== PC 44:12 ==

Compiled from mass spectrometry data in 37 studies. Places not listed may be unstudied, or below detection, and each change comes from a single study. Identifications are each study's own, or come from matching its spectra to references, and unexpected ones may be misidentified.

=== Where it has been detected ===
- liver (Mus musculus) | 5 studies
- blood plasma (Homo sapiens) | 4 studies
- blood plasma (Mus musculus) | 4 studies
- retina (Mus musculus) | 3 studies
- sciatic nerve (Mus musculus) | 3 studies
- ear skin (Mus musculus) | 2 studies
- kidney (Mus musculus) | 2 studies
- skeletal muscle (Mus musculus) | 2 studies
- blood serum (Mus musculus) | 2 studies
- brain (Mus musculus) | 2 studies
- blood plasma (Rattus norvegicus) | 2 studies
- liver (Rattus norvegicus) | 2 studies
- skeletal muscle (Danio rerio) | 1 study
- prostate (Homo sapiens) | 1 study
- hippocampus (Homo sapiens) | 1 study
- MIA PaCa-2 cells (Homo sapiens) | 1 study
- HT-1080 cells (Homo sapiens) | 1 study
- adrenal gland (Mus musculus) | 1 study
- small intestine (Mus musculus) | 1 study
- dorsal root ganglion (Mus musculus) | 1 study
- epididymal adipose tissue (Mus musculus) | 1 study
- cerebral cortex (Mus musculus) | 1 study
- lung airways (Mus musculus) | 1 study
- spinal cord (Mus musculus) | 1 study
- heart ventricle (Mus musculus) | 1 study
- mPDAC1 cells (Mus musculus) | 1 study
- pancreatic cancer cells (Mus musculus) | 1 study
- supraspinatus muscle (Rattus norvegicus) | 1 study
- distal colon (Rattus norvegicus) | 1 study
- blood serum (Rattus norvegicus) | 1 study
- hippocampus (Rattus norvegicus) | 1 study
- gastrocnemius muscle (Rattus norvegicus) | 1 study
- heart (Rattus norvegicus) | 1 study
- kidney (Rattus norvegicus) | 1 study
- lung (Rattus norvegicus) | 1 study

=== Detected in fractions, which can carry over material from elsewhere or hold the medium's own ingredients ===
- kidney cortex, mitochondria (Rattus norvegicus) | 1 study

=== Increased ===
- fish oil vs no fish oil, without tumor [distal colon of rats]: 5.9x (n=3)
- fish oil vs no fish oil, with tumor [distal colon of rats]: 15x (n=3)
- aged (112 weeks) vs young (8 weeks) [femoral muscle of male C57BL/6J mice]: 3.2x (n=5)

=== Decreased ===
- dnPI3K transgene (homozygous) vs non-transgenic, females [atria of approximately 20-week-old female FVB/N mice]: 2.6x (n=10)
- dnPI3K transgene (heterozygous) vs non-transgenic, females [atria of approximately 20-week-old female FVB/N mice]: 1.8x (n=10)
- dnPI3K transgene (homozygous) vs non-transgenic, males [atria of approximately 20-week-old male FVB/N mice]: 2.1x (n=7)
- dnPI3K transgene (heterozygous) vs non-transgenic, males [atria of approximately 20-week-old male FVB/N mice]: 1.7x (n=10)
- high-fat diet vs control diet, at 16 weeks [blood plasma of male C57BL/6 mice]: 1.7x (n=10)
- high-fat diet vs control diet, at 24 weeks [blood plasma of male C57BL/6 mice]: 1.6x (n=8)
- alkylglycerol diet vs standard chow, in dilated cardiomyopathy [blood plasma of 26-week-old female mice]: 1.9x (n=7)
- alkylglycerol diet vs standard chow, in non-transgenic mice [blood plasma of 26-week-old female mice]: 4.2x (n=11)
- alkylglycerol diet vs standard chow, in dilated cardiomyopathy [blood plasma of 26-week-old male mice]: 2.1x (n=8)
- streptozotocin-induced diabetes (16 weeks) vs non-diabetic vehicle [blood plasma of adult male FVB/NJ mice]: 2.2x (n=6)
- high fat diet vs control diet, in Chchd10 S55L mutant mice [serum of 250-day-old female mice]: 2.2x (n=6)
- dilated cardiomyopathy vs non-transgenic, both on standard chow [ventricles of 26-week-old female mice]: 1.7x (n=8)
- dilated cardiomyopathy vs non-transgenic, both on standard chow [ventricles of 26-week-old male mice]: 2.3x (n=7)
- Fads2 knockout vs wild type [liver of 8-10 week old male C57BL/6J mice]: 1.8x (n=3)
- lipid-depleted vs lipid-replete serum, in RPMI [KrasG12D; Trp53-null mouse pancreatic ductal adenocarcinoma cells (mPDAC1) cultured in RPMI-1640]: 4.7x (n=3)
- lipid-depleted vs lipid-replete serum, in TIFM [KrasG12D; Trp53-null mouse pancreatic ductal adenocarcinoma cells (mPDAC1) cultured in TIFM]: 2.1x (n=3)
- lipid-depleted vs lipid-replete serum, in TIFM + arginine [KrasG12D; Trp53-null mouse pancreatic ductal adenocarcinoma cells (mPDAC1) cultured in TIFM supplemented with 1.149 mM arginine]: 3.2x (n=3)
- mdx/mTR vs wild type [tibialis anterior muscle of mice]: 2.2x (n=6)
- 30 days after rotator cuff tear vs before tear [left supraspinatus muscle of rats]: 3.4x (n=5)
- dnPI3K transgene (homozygous) vs non-transgenic, females [ventricles of approximately 20-week-old female FVB/N mice]: 2.4x (n=11)
- caPI3K transgene (homozygous) vs non-transgenic, males [ventricles of approximately 20-week-old male FVB/N mice]: 1.7x (n=8)
- dnPI3K transgene (homozygous) vs non-transgenic, males [ventricles of approximately 20-week-old male FVB/N mice]: 2.7x (n=7)
- dnPI3K transgene (heterozygous) vs non-transgenic, males [ventricles of approximately 20-week-old male FVB/N mice]: 1.9x (n=10)